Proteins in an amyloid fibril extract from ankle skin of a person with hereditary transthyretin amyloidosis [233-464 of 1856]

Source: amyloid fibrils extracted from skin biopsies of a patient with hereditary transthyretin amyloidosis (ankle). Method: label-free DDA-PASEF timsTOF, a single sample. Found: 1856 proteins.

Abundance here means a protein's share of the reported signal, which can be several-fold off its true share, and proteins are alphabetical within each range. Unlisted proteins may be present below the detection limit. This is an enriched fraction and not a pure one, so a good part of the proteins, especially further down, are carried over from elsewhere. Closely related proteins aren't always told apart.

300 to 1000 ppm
  ACAT1, Acetyl-CoA acetyltransferase, mitochondrial	known location: mitochondrion
  ACO2, Aconitate hydratase, mitochondrial	known location: mitochondrion
  AHNAK2, Protein AHNAK2	known location: nucleus
  AIFM1, Apoptosis-inducing factor 1, mitochondrial	known location: mitochondrion and cytoplasm
  ALDH9A1, 4-trimethylaminobutyraldehyde dehydrogenase	known location: cytoplasm and cytosol
  APOD, Apolipoprotein D	known location: secreted
  ARF1, ADP-ribosylation factor 1	known location: Golgi and synapse
  ATP5MG, ATP synthase F(0) complex subunit g, mitochondrial	known location: mitochondrion
  ATP5PB, ATP synthase peripheral stalk subunit b, mitochondrial	known location: mitochondrion
  ATP5PD, ATP synthase peripheral stalk subunit d, mitochondrial	known location: mitochondrion
  ATP5PO, ATP synthase peripheral stalk subunit OSCP, mitochondrial	known location: mitochondrion
  C4A, Complement C4-A
  CD44, CD44 antigen	known location: cell membrane and cell projection
  CD55, Complement decay-accelerating factor
  CD9, CD9 antigen	known location: cell membrane and membrane
  CDC42, Cell division control protein 42 homolog	known location: cell membrane and cytoplasm
  CDH1, Cadherin-1	known location: cell junction and adherens junction
  CIRBP, Cold-inducible RNA-binding protein	known location: nucleus and nucleoplasm
  CLCA2, Calcium-activated chloride channel regulator 2	known location: cell membrane and basal cell membrane
  COX5A, Cytochrome c oxidase subunit 5A, mitochondrial	known location: mitochondrion
  CS, Citrate synthase, mitochondrial	known location: mitochondrion
  CXADR, Coxsackievirus and adenovirus receptor	known location: cell membrane and basolateral cell membrane
  CYB5R1, NADH-cytochrome b5 reductase 1	known location: membrane
  DLAT, Dihydrolipoyllysine-residue acetyltransferase component of pyruvate dehydrogenase complex, mitochondrial	known location: mitochondrion
  DLD, Dihydrolipoyl dehydrogenase, mitochondrial	known location: mitochondrion and nucleus
  DLST, Dihydrolipoyllysine-residue succinyltransferase component of 2-oxoglutarate dehydrogenase complex, mitochondrial	known location: mitochondrion and nucleus
  ECM1, Extracellular matrix protein 1	known location: secreted and extracellular space
  EMC1, ER membrane protein complex subunit 1	known location: endoplasmic reticulum
  ERLIN1, Erlin-1	known location: endoplasmic reticulum
  ERP29, Endoplasmic reticulum resident protein 29	known location: endoplasmic reticulum and melanosome
  ERP44, Endoplasmic reticulum resident protein 44	known location: endoplasmic reticulum
  FBN1, Fibrillin-1	known location: secreted and extracellular space
  FGB, Fibrinogen beta chain	known location: secreted
  FLNB, Filamin-B	known location: cytoplasm and cell cortex
  GGCT, Gamma-glutamylcyclotransferase
  GGH, Gamma-glutamyl hydrolase	known location: secreted and extracellular space
  GLG1, Golgi apparatus protein 1	known location: Golgi and cytoplasm
  GNAI2, Guanine nucleotide-binding protein G(i) subunit alpha-2	known location: cytoplasm and cytoskeleton
  GNB2, Guanine nucleotide-binding protein G(I)/G(S)/G(T) subunit beta-2	known location: cytoplasm and perinuclear region
  GSN, Gelsolin	known location: cytoplasm and cytoskeleton
  GSTP1, Glutathione S-transferase P	known location: cytoplasm and mitochondrion
  H4C1, Histone H4	known location: nucleus and chromosome
  HAL, Histidine ammonia-lyase
  HBD, Hemoglobin subunit delta
  HLA-C, HLA class I histocompatibility antigen, C alpha chain	known location: cell membrane and endoplasmic reticulum
  HLA-DRA, HLA class II histocompatibility antigen, DR alpha chain	known location: cell membrane and endoplasmic reticulum
  HSD17B10, 3-hydroxyacyl-CoA dehydrogenase type-2	known location: mitochondrion
  HSP90AA1, Heat shock protein HSP 90-alpha	known location: nucleus and cytoplasm
  HSPA9, Stress-70 protein, mitochondrial	known location: mitochondrion and nucleus
  HYOU1, Hypoxia up-regulated protein 1	known location: endoplasmic reticulum
  IGLC3, Immunoglobulin lambda constant 3	known location: secreted and cell membrane
  IMMT, MICOS complex subunit MIC60	known location: mitochondrion
  KLK7, Kallikrein-7	known location: secreted
  KRT34, Keratin, type I cuticular Ha4
  KRT73, Keratin, type II cytoskeletal 73
  LGALS1, Galectin-1	known location: secreted and extracellular space
  LMAN2, Vesicular integral-membrane protein VIP36	known location: endoplasmic reticulum and Golgi
  LORICRIN, Loricrin	known location: cytoplasm and nucleus
  LTF, Lactotransferrin	known location: secreted and cytoplasmic granule
  LY6G6C, Lymphocyte antigen 6 complex locus protein G6c	known location: cell membrane
  LYPD3, Ly6/PLAUR domain-containing protein 3	known location: cell membrane
  LYZ, Lysozyme C	known location: secreted
  MAOB, Amine oxidase [flavin-containing] B	known location: mitochondrion
  MDK, Midkine	known location: secreted
  MOGS, Mannosyl-oligosaccharide glucosidase	known location: endoplasmic reticulum
  MSN, Moesin	known location: cell membrane and cytoplasm
  NCCRP1, F-box only protein 50	known location: cytoplasm
  NDUFA13, NADH dehydrogenase [ubiquinone] 1 alpha subcomplex subunit 13	known location: mitochondrion and nucleus
  NME2, Nucleoside diphosphate kinase B	known location: cytoplasm and cell projection
  NPTN, Neuroplastin	known location: cell membrane and postsynaptic density
  NTN1, Netrin-1	known location: secreted and cytoplasm
  NUCB1, Nucleobindin-1	known location: Golgi and cytoplasm
  PDHA1, Pyruvate dehydrogenase E1 component subunit alpha, somatic form, mitochondrial	known location: mitochondrion
  PFN1, Profilin-1	known location: cytoplasm and cytoskeleton
  PGK1, Phosphoglycerate kinase 1	known location: cytoplasm and cytosol
  PHGDH, D-3-phosphoglycerate dehydrogenase
  PLA2G2A, Phospholipase A2, membrane associated	known location: secreted and cell membrane
  PLEC, Plectin	known location: cytoplasm and cytoskeleton
  PMEL, Melanocyte protein PMEL	known location: endoplasmic reticulum and Golgi
  POF1B, Protein POF1B	known location: cell junction and tight junction
  PPIB, Peptidyl-prolyl cis-trans isomerase B	known location: virion and endoplasmic reticulum
  PRDX4, Peroxiredoxin-4	known location: cytoplasm and endoplasmic reticulum
  PRXL2A, Peroxiredoxin-like 2A	known location: cytoplasm and secreted
  PTGFRN, Prostaglandin F2 receptor negative regulator	known location: endoplasmic reticulum and Golgi
  RAB1B, Ras-related protein Rab-1B	known location: cytoplasm and membrane
  RAB6A, Ras-related protein Rab-6A	known location: Golgi and cytoplasmic vesicle
  RHOA, Transforming protein RhoA	known location: cell membrane and cytoplasm
  RPL18A, Large ribosomal subunit protein eL20	known location: cytoplasm
  RPL3, Large ribosomal subunit protein uL3	known location: nucleus and nucleolus
  RPS2, Small ribosomal subunit protein uS5	known location: cytoplasm and nucleus
  RPS6, Small ribosomal subunit protein eS6	known location: cytoplasm and nucleus
  RPS8, Small ribosomal subunit protein eS8	known location: cytoplasm and membrane
  RPS9, Small ribosomal subunit protein uS4	known location: cytoplasm and nucleus
  S100A11, Protein S100-A11	known location: cytoplasm and nucleus
  SCP2, Sterol carrier protein 2	known location: peroxisome and cytoplasm
  SERPINA1, Alpha-1-antitrypsin	known location: secreted and endoplasmic reticulum
  SERPINA12, Serpin A12	known location: secreted
  SLC25A11, Mitochondrial 2-oxoglutarate/malate carrier protein	known location: mitochondrion
  SLC25A12, Electrogenic aspartate/glutamate antiporter SLC25A12, mitochondrial	known location: mitochondrion
  SLC25A24, Mitochondrial adenyl nucleotide antiporter SLC25A24	known location: mitochondrion
  SLC25A3, Solute carrier family 25 member 3	known location: mitochondrion
  SSR1, Translocon-associated protein subunit alpha	known location: endoplasmic reticulum
  SUN1, SUN domain-containing protein 1	known location: nucleus
  SUSD2, Sushi domain-containing protein 2	known location: cell membrane
  SYPL1, Synaptophysin-like protein 1	known location: cytoplasmic vesicle membrane and melanosome
  TFRC, Transferrin receptor protein 1	known location: cell membrane and melanosome
  TM9SF3, Transmembrane 9 superfamily member 3	known location: membrane
  TMTC3, Protein O-mannosyl-transferase TMTC3	known location: membrane and endoplasmic reticulum
  TSPO, Translocator protein	known location: mitochondrion
  TUBA4A, Tubulin alpha-4A chain	known location: cytoplasm and cytoskeleton
  TUBB, Tubulin beta chain	known location: cytoplasm and cytoskeleton
  TUFM, Elongation factor Tu, mitochondrial	known location: mitochondrion
  VCL, Vinculin	known location: cell membrane and cell junction
  VCP, Transitional endoplasmic reticulum ATPase	known location: cytoplasm and cytosol

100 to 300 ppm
  ACAD9, Complex I assembly factor ACAD9, mitochondrial	known location: mitochondrion
  ACP3, Prostatic acid phosphatase	known location: secreted and cell membrane
  ALDH7A1, Alpha-aminoadipic semialdehyde dehydrogenase	known location: cytoplasm and cytosol
  ALOXE3, Hydroperoxide isomerase ALOXE3	known location: cytoplasm
  ANG, Angiogenin	known location: secreted and nucleus
  APOA1, Apolipoprotein A-I	known location: secreted
  APOH, Beta-2-glycoprotein 1	known location: secreted
  ASPH, Aspartyl/asparaginyl beta-hydroxylase	known location: endoplasmic reticulum and sarcoplasmic reticulum membrane
  ATP5F1C, ATP synthase F(1) complex subunit gamma, mitochondrial	known location: mitochondrion
  C1QBP, Complement component 1 Q subcomponent-binding protein, mitochondrial	known location: mitochondrion and nucleus
  C6, Complement component C6	known location: secreted and target cell membrane
  C7, Complement component C7	known location: secreted and target cell membrane
  C8A, Complement component C8 alpha chain	known location: secreted and target cell membrane
  C8B, Complement component C8 beta chain	known location: secreted and target cell membrane
  C8G, Complement component C8 gamma chain	known location: secreted and target cell membrane
  CALM1, Calmodulin-1	known location: cytoplasm and cytoskeleton
  CAP1, Adenylyl cyclase-associated protein 1	known location: cell membrane
  CAPN1, Calpain-1 catalytic subunit	known location: cytoplasm and cell membrane
  CBR1, Carbonyl reductase [NADPH] 1	known location: cytoplasm
  CD59, CD59 glycoprotein	known location: cell membrane and secreted
  CFL1, Cofilin-1	known location: nucleus and cytoplasm
  CHMP4B, Charged multivesicular body protein 4b	known location: cytoplasm and cytosol
  COL1A1, Collagen alpha-1(I) chain	known location: secreted and extracellular space
  COX5B, Cytochrome c oxidase subunit 5B, mitochondrial	known location: mitochondrion
  CPA4, Carboxypeptidase A4	known location: secreted
  CTSB, Cathepsin B	known location: lysosome and melanosome
  DPP4, Dipeptidyl peptidase 4	known location: secreted and cell membrane
  DPP7, Dipeptidyl peptidase 2	known location: lysosome and cytoplasmic vesicle
  ECH1, Delta(3,5)-Delta(2,4)-dienoyl-CoA isomerase, mitochondrial	known location: mitochondrion and peroxisome
  ECHS1, Enoyl-CoA hydratase, mitochondrial	known location: mitochondrion
  ERAP1, Endoplasmic reticulum aminopeptidase 1	known location: endoplasmic reticulum
  ERGIC1, Endoplasmic reticulum-Golgi intermediate compartment protein 1	known location: endoplasmic reticulum and Golgi
  F11R, Junctional adhesion molecule A	known location: cell junction and tight junction
  FBLN5, Fibulin-5	known location: secreted and extracellular space
  FGG, Fibrinogen gamma chain	known location: secreted
  GBA1, Lysosomal acid glucosylceramidase	known location: lysosome
  GJA1, Gap junction alpha-1 protein	known location: cell membrane and cell junction
  GOT2, Aspartate aminotransferase, mitochondrial	known location: mitochondrion and cell membrane
  GRN, Progranulin	known location: secreted and lysosome
  H6PD, GDH/6PGL endoplasmic bifunctional protein	known location: endoplasmic reticulum
  HLA-DRB1, HLA class II histocompatibility antigen, DRB1 beta chain	known location: cell membrane and endoplasmic reticulum
  HSP90AB1, Heat shock protein HSP 90-beta	known location: cytoplasm and melanosome
  HTRA1, Serine protease HTRA1	known location: cell membrane and secreted
  IDE, Insulin-degrading enzyme	known location: cytoplasm and cytosol
  IDH2, Isocitrate dehydrogenase [NADP], mitochondrial	known location: mitochondrion
  KDSR, 3-ketodihydrosphingosine reductase	known location: endoplasmic reticulum
  KRT36, Keratin, type I cuticular Ha6
  KRTDAP, Keratinocyte differentiation-associated protein	known location: secreted
  LETM1, Mitochondrial proton/calcium exchanger protein	known location: mitochondrion
  M6PR, Cation-dependent mannose-6-phosphate receptor	known location: lysosome
  MFAP4, Microfibril-associated glycoprotein 4	known location: secreted and extracellular space
  MGST3, Glutathione S-transferase 3, mitochondrial	known location: mitochondrion
  MLEC, Malectin	known location: endoplasmic reticulum
  MTCH2, Mitochondrial carrier homolog 2	known location: mitochondrion
  MYL6, Myosin light polypeptide 6
  NDRG1, Protein NDRG1	known location: cytoplasm and cytosol
  NDUFA9, NADH dehydrogenase [ubiquinone] 1 alpha subcomplex subunit 9, mitochondrial	known location: mitochondrion
  NDUFB10, NADH dehydrogenase [ubiquinone] 1 beta subcomplex subunit 10	known location: mitochondrion
  NDUFB9, NADH dehydrogenase [ubiquinone] 1 beta subcomplex subunit 9	known location: mitochondrion
  NDUFS2, NADH dehydrogenase [ubiquinone] iron-sulfur protein 2, mitochondrial	known location: mitochondrion
  NDUFS3, NADH dehydrogenase [ubiquinone] iron-sulfur protein 3, mitochondrial	known location: mitochondrion
  NDUFV1, NADH dehydrogenase [ubiquinone] flavoprotein 1, mitochondrial	known location: mitochondrion
  NIPSNAP3A, Protein NipSnap homolog 3A	known location: cytoplasm and cytosol
  NNT, NAD(P) transhydrogenase, mitochondrial	known location: mitochondrion
  NSDHL, Sterol-4-alpha-carboxylate 3-dehydrogenase, decarboxylating	known location: endoplasmic reticulum and lipid droplet
  PDCD6IP, Programmed cell death 6-interacting protein	known location: cytoplasm and cytosol
  PEBP1, Phosphatidylethanolamine-binding protein 1	known location: cytoplasm
  PLS3, Plastin-3	known location: cytoplasm
  PPA2, Inorganic pyrophosphatase 2, mitochondrial	known location: mitochondrion
  PRDX3, Thioredoxin-dependent peroxide reductase, mitochondrial	known location: mitochondrion and cytoplasm
  PRKDC, DNA-dependent protein kinase catalytic subunit	known location: nucleus and nucleolus
  PSMB1, Proteasome subunit beta type-1	known location: cytoplasm and nucleus
  PTGS1, Prostaglandin G/H synthase 1	known location: microsome membrane and endoplasmic reticulum
  PTN, Pleiotrophin	known location: secreted
  PYGB, Glycogen phosphorylase, brain form
  RAB14, Ras-related protein Rab-14	known location: recycling endosome and early endosome membrane
  RAP1B, Ras-related protein Rap-1b	known location: cell membrane and cytoplasm
  RNASE7, Ribonuclease 7	known location: secreted
  RNH1, Ribonuclease inhibitor	known location: cytoplasm and nucleus
  RPL13A, Large ribosomal subunit protein uL13	known location: cytoplasm
  RPL14, Large ribosomal subunit protein eL14	known location: cytoplasm
  RPL18, Large ribosomal subunit protein eL18	known location: cytoplasm and cytosol
  RPL4, Large ribosomal subunit protein uL4	known location: cytoplasm
  RPL6, Large ribosomal subunit protein eL6	known location: cytoplasm and cytosol
  RPL7, Large ribosomal subunit protein uL30	known location: cytoplasm
  RPS11, Small ribosomal subunit protein uS17	known location: cytoplasm and nucleus
  RPS15A, Small ribosomal subunit protein uS8	known location: cytoplasm and nucleus
  RPS16, Small ribosomal subunit protein uS9	known location: cytoplasm and nucleus
  RPS5, Small ribosomal subunit protein uS7	known location: cytoplasm and nucleus
  RPS7, Small ribosomal subunit protein eS7	known location: cytoplasm and cytoskeleton
  S100A10, Protein S100-A10
  SDHB, Succinate dehydrogenase [ubiquinone] iron-sulfur subunit, mitochondrial	known location: mitochondrion
  SERPINH1, Serpin H1	known location: endoplasmic reticulum
  SFXN3, Sideroflexin-3	known location: mitochondrion
  SLC25A13, Electrogenic aspartate/glutamate antiporter SLC25A13, mitochondrial	known location: mitochondrion
  SLC44A1, Choline transporter-like protein 1	known location: cell membrane and mitochondrion
  SPRR2F, Small proline-rich protein 2F	known location: cytoplasm
  SPTAN1, Spectrin alpha chain, non-erythrocytic 1	known location: cytoplasm and cytoskeleton
  SRI, Sorcin	known location: cytoplasm and sarcoplasmic reticulum membrane
  SRPX, Sushi repeat-containing protein SRPX	known location: cell surface
  STOML2, Stomatin-like protein 2, mitochondrial	known location: cell membrane and mitochondrion
  STT3A, Dolichyl-diphosphooligosaccharide--protein glycosyltransferase subunit STT3A	known location: endoplasmic reticulum
  TAGLN2, Transgelin-2
  TAPBP, Tapasin	known location: endoplasmic reticulum
  TGFBI, Transforming growth factor-beta-induced protein ig-h3	known location: secreted and extracellular space
  TM9SF4, Transmembrane 9 superfamily member 4	known location: membrane and Golgi
  TMED2, Transmembrane emp24 domain-containing protein 2	known location: cytoplasmic vesicle membrane and cytoplasmic vesicle
  TMED3, Transmembrane emp24 domain-containing protein 3	known location: endoplasmic reticulum and Golgi
  TMED7, Transmembrane emp24 domain-containing protein 7	known location: endoplasmic reticulum and Golgi
  TMT1A, Thiol S-methyltransferase TMT1A	known location: lipid droplet and endoplasmic reticulum
  TOMM40, Mitochondrial import receptor subunit TOM40 homolog	known location: mitochondrion
  TPM3, Tropomyosin alpha-3 chain	known location: cytoplasm and cytoskeleton
  TUBB4B, Tubulin beta-4B chain	known location: cytoplasm and cytoskeleton
  TXNDC5, Thioredoxin domain-containing protein 5	known location: endoplasmic reticulum
  UBA1, Ubiquitin-like modifier-activating enzyme 1	known location: cytoplasm and mitochondrion
  UQCRQ, Cytochrome b-c1 complex subunit 8	known location: mitochondrion
  VAT1, Synaptic vesicle membrane protein VAT-1 homolog	known location: cytoplasm and mitochondrion
  YWHAE, 14-3-3 protein epsilon	known location: nucleus and cytoplasm